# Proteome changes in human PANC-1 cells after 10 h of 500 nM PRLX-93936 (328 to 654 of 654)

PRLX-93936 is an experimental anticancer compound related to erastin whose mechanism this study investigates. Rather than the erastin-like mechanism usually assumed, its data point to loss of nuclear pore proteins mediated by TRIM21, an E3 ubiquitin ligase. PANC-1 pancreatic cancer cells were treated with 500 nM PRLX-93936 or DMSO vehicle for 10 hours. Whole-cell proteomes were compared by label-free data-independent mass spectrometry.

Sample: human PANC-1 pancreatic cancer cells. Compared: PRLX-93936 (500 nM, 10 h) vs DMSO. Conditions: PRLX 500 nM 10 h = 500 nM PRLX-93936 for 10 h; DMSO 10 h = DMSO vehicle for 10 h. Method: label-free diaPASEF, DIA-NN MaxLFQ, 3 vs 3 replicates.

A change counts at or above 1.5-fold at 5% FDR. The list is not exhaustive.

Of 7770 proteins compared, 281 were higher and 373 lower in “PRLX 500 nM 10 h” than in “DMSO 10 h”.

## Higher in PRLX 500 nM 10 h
gene	fold change	same direction in
UPK1B	1.6x	3/3
ICAM1	1.6x	3/3
SNRPA1	1.6x	3/3
GNG10	1.6x	3/3
ADGRE5	1.6x	3/3
NOP9	1.6x	3/3
GTPBP6	1.6x	3/3
CLPTM1L	1.6x	3/3
SDHD	1.6x	3/3
CDK8	1.6x	3/3
ALG5	1.6x	3/3
HIBADH	1.6x	3/3
ORC1	1.6x	3/3
YME1L1	1.6x	3/3
TOP2B	1.6x	3/3
NDUFB1	1.6x	3/3
NPC1	1.6x	3/3
RCL1	1.6x	3/3
ECSIT	1.6x	3/3
GALNT10	1.6x	3/3
SCO1	1.6x	3/3
RBFA	1.6x	3/3
CRIM1	1.6x	3/3
DAP3	1.6x	3/3
TADA2B	1.6x	3/3
SMCHD1	1.6x	3/3
OPA1	1.6x	3/3
PEX3	1.6x	3/3
CTSB	1.6x	3/3
LRRC8B	1.6x	3/3
SETD1A	1.6x	3/3
YBEY	1.6x	3/3
SPPL2A	1.6x	3/3
TNFRSF10A	1.6x	3/3
SLC25A4	1.6x	3/3
MRPS21	1.5x	3/3
ENDOD1	1.5x	3/3
TMEM120A	1.5x	3/3
RPL7L1	1.5x	3/3
APOE	1.5x	3/3
DHRS7B	1.5x	3/3
CTNNBL1	1.5x	3/3
SIRT3	1.5x	3/3
SRPRA	1.5x	3/3
LARS2	1.5x	3/3
AATF	1.5x	3/3
ERO1B	1.5x	3/3
SUN2	1.5x	3/3
ACSF3	1.5x	3/3
NVL	1.5x	3/3
SUCLA2	1.5x	3/3
WDR75	1.5x	3/3
LAMTOR2	1.5x	3/3
NRM	1.5x	3/3
MMAA	1.5x	3/3
FLOT2	1.5x	3/3
NOP2	1.5x	3/3
NDUFAF4	1.5x	3/3
UNG	1.5x	3/3
MCM7	1.5x	3/3
MRPS18B	1.5x	3/3
MPV17	1.5x	3/3
LONP1	1.5x	3/3
HIGD1A	1.5x	3/3
APP	1.5x	3/3
RAB21	1.5x	3/3
MRPL22	1.5x	3/3
RAB8A	1.5x	3/3
FAR1	1.5x	3/3
DDX27	1.5x	3/3
MPDU1	1.5x	3/3
PTCD3	1.5x	3/3
SUGCT	1.5x	3/3
ACADS	1.5x	3/3
LPGAT1	1.5x	3/3
PLOD2	1.5x	3/3
MRPS15	1.5x	3/3
MTX1	1.5x	3/3
GPD2	1.5x	3/3
MED25	1.5x	3/3
TEX10	1.5x	3/3
TBL3	1.5x	3/3
GATD3B	1.5x	3/3
MYBL2	1.5x	3/3
LAMTOR3	1.5x	3/3
FMC1	1.5x	3/3
SLC25A19	1.5x	3/3
IRAK2	1.5x	3/3
NOP14	1.5x	3/3
LPCAT2	1.5x	3/3
SDF4	1.5x	3/3
GLRX5	1.5x	3/3
ACOT2	1.5x	3/3
ALDH3A2	1.5x	3/3
SMIM20	1.5x	3/3
DDX18	1.5x	3/3
FRMD6	1.5x	3/3
HLA-H	1.5x	3/3
NCEH1	1.5x	3/3
CIB1	1.5x	3/3
CDKN2AIPNL	1.5x	3/3
GPX7	1.5x	3/3
RFT1	1.5x	3/3
PODXL	1.5x	3/3
CISD1	1.5x	3/3
LGMN	1.5x	3/3
CD81	1.5x	3/3
MRPL24	1.5x	3/3
TMA16	1.5x	3/3
PDS5B	1.5x	3/3
SSRP1	1.5x	3/3
STOML2	1.5x	3/3
PRPF6	1.5x	3/3
EIF2AK4	1.5x	3/3
STXBP3	1.5x	3/3
TOMM40	1.5x	3/3
CPSF4	1.5x	3/3
TMX1	1.5x	3/3

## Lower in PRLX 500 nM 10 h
gene	fold change	same direction in
FIGN	1.8x	3/3
CEP20	1.8x	3/3
PACC1	1.8x	3/3
SKA3	1.8x	3/3
NANP	1.8x	3/3
RESF1	1.8x	3/3
COP1	1.8x	3/3
ZFP36L2	1.8x	3/3
YAE1	1.8x	3/3
MAFK	1.8x	3/3
JPT1	1.8x	3/3
CKS1B	1.8x	3/3
RNF181	1.7x	3/3
STMN1	1.7x	3/3
CYTH1	1.7x	3/3
IPP	1.7x	3/3
MAFG	1.7x	3/3
RPL22L1	1.7x	3/3
S100A6	1.7x	3/3
ZBTB5	1.7x	3/3
SCD	1.7x	3/3
MRTFA	1.7x	3/3
RIOK2	1.7x	3/3
CABYR	1.7x	3/3
BRAF	1.7x	3/3
CEP78	1.7x	3/3
DAB2IP	1.7x	3/3
TUT4	1.7x	3/3
ALMS1	1.7x	3/3
USP54	1.7x	3/3
UBE2K	1.7x	3/3
CRIP1	1.7x	3/3
STK35	1.7x	3/3
ARID5B	1.7x	3/3
DNAAF2	1.7x	3/3
HOXB6	1.7x	3/3
TAB2	1.7x	3/3
SLF2	1.7x	3/3
KIF20B	1.7x	3/3
STIL	1.7x	3/3
TRIM6	1.7x	3/3
MTF1	1.7x	3/3
CTU1	1.7x	3/3
ZNF239	1.7x	3/3
DUSP14	1.7x	3/3
ZCCHC3	1.7x	3/3
BUB1B	1.7x	3/3
APEX2	1.7x	3/3
NUDT4	1.7x	3/3
WSB2	1.7x	3/3
EDRF1	1.7x	3/3
PNMA1	1.7x	3/3
SIK2	1.7x	3/3
WWC2	1.7x	3/3
CXXC5	1.7x	3/3
LRR1	1.7x	3/3
TAF7	1.7x	3/3
FBXO9	1.7x	3/3
ATF2	1.7x	3/3
ZNF146	1.7x	3/3
ASF1B	1.7x	3/3
IRF2	1.7x	3/3
HIKESHI	1.7x	3/3
RRM2	1.7x	3/3
NUP98	1.6x	3/3
HOXC10	1.6x	3/3
VCF1	1.6x	3/3
CALCOCO2	1.6x	3/3
POLR2M	1.6x	3/3
IVNS1ABP	1.6x	3/3
GATA4	1.6x	3/3
DDHD2	1.6x	3/3
SZRD1	1.6x	3/3
FBXO4	1.6x	3/3
NEDD8	1.6x	3/3
PUDP	1.6x	3/3
CHMP1B	1.6x	3/3
LZTS2	1.6x	3/3
RIOK3	1.6x	3/3
UBE2E2	1.6x	3/3
CCSER2	1.6x	3/3
TMSB10	1.6x	3/3
AKAP11	1.6x	3/3
RNF135	1.6x	3/3
USP1	1.6x	3/3
CEP350	1.6x	3/3
BOLA2	1.6x	3/3
GLRX	1.6x	3/3
MTCL2	1.6x	3/3
ZFAND6	1.6x	3/3
UBL5	1.6x	3/3
SBDS	1.6x	3/3
SOD1	1.6x	3/3
CDC42EP2	1.6x	3/3
RBP7	1.6x	3/3
EIF2AK1	1.6x	3/3
MPLKIP	1.6x	3/3
MRTFB	1.6x	3/3
ATF7	1.6x	3/3
CPTP	1.6x	3/3
HAUS1	1.6x	3/3
ZMAT2	1.6x	3/3
SS18	1.6x	3/3
AP4M1	1.6x	3/3
FBXO42	1.6x	3/3
PPDPF	1.6x	3/3
GAB2	1.6x	3/3
CCDC85B	1.6x	3/3
NUMBL	1.6x	3/3
NACA2	1.6x	2/2
PDP2	1.6x	3/3
TUBGCP5	1.6x	3/3
JMY	1.6x	3/3
ITPK1	1.6x	3/3
MAT2A	1.6x	3/3
PPM1H	1.6x	3/3
SPA17	1.6x	3/3
CHAC2	1.6x	3/3
TOPORS	1.6x	3/3
GIGYF1	1.6x	3/3
CFAP97	1.6x	3/3
TBCC	1.6x	3/3
LIMD1	1.6x	3/3
CDC25C	1.6x	3/3
TCF12	1.6x	3/3
PLCE1	1.6x	3/3
BTF3	1.6x	3/3
IFT74	1.6x	3/3
TICAM1	1.6x	3/3
CARHSP1	1.6x	3/3
AAMDC	1.6x	3/3
ADSS1	1.6x	3/3
KEAP1	1.6x	3/3
ISG15	1.6x	3/3
ZER1	1.6x	3/3
MED29	1.6x	3/3
TRIM37	1.6x	3/3
NEK2	1.6x	3/3
RNF14	1.6x	3/3
EIF4ENIF1	1.6x	3/3
UMAD1	1.6x	3/3
IRF9	1.6x	3/3
CCP110	1.6x	3/3
UBE2N	1.6x	3/3
GGNBP2	1.6x	3/3
OTUB2	1.6x	3/3
GJC1	1.6x	3/3
FABP5	1.5x	3/3
EIF4H	1.5x	3/3
SASS6	1.5x	3/3
PPIA	1.5x	3/3
ARHGEF5	1.5x	3/3
KNSTRN	1.5x	3/3
IFRD1	1.5x	3/3
ZNF3	1.5x	3/3
LRBA	1.5x	3/3
CDC7	1.5x	3/3
PTTG1	1.5x	3/3
ADI1	1.5x	3/3
SCRN2	1.5x	3/3
RPS28	1.5x	3/3
SNX18	1.5x	3/3
RTF2	1.5x	3/3
PCNP	1.5x	3/3
MAP2K7	1.5x	3/3
HSF2	1.5x	3/3
WDR45	1.5x	3/3
NUDT3	1.5x	3/3
RNF169	1.5x	3/3
IMPA2	1.5x	3/3
EEIG1	1.5x	3/3
SFR1	1.5x	3/3
ANKRD54	1.5x	3/3
NDC1	1.5x	3/3
NECTIN1	1.5x	3/3
NUP188	1.5x	3/3
TBCA	1.5x	3/3
BOLA1	1.5x	3/3
CNN3	1.5x	3/3
LSM14B	1.5x	3/3
C1orf174	1.5x	3/3
STEEP1	1.5x	3/3
FBXO30	1.5x	3/3
KLHL42	1.5x	3/3
ARFGAP3	1.5x	3/3
CRTC1	1.5x	3/3
PPP2R2D	1.5x	3/3
AMMECR1L	1.5x	3/3
CCDC32	1.5x	3/3
IL18	1.5x	3/3
FAM32A	1.5x	3/3
VGLL4	1.5x	3/3
RPS6KC1	1.5x	3/3
TFE3	1.5x	3/3
ANKMY2	1.5x	3/3
LIX1L	1.5x	3/3
SAPCD2	1.5x	3/3
AKIP1	1.5x	3/3
CTIF	1.5x	3/3
DCLRE1A	1.5x	3/3
TXNL4B	1.5x	3/3
HASPIN	1.5x	3/3
ARF1	1.5x	3/3
CLIP4	1.5x	3/3
FBXO22	1.5x	3/3
C3orf38	1.5x	3/3
DYNC2I1	1.5x	3/3
AAMP	1.5x	3/3
FKBPL	1.5x	3/3